Danio rerio prkcbb (Protein kinase C beta type) [Q7SY24]

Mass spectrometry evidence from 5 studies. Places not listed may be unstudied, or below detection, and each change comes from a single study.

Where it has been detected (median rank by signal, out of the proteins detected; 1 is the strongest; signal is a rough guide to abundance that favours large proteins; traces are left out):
- retina	#34 of 1300 (1 study)
- brain	#77 of 800 (1 study)
- embryo	#1200 of 5700 (2 studies, 310 to 2100)
- gastrointestinal tract	#940 of 1700 (1 study)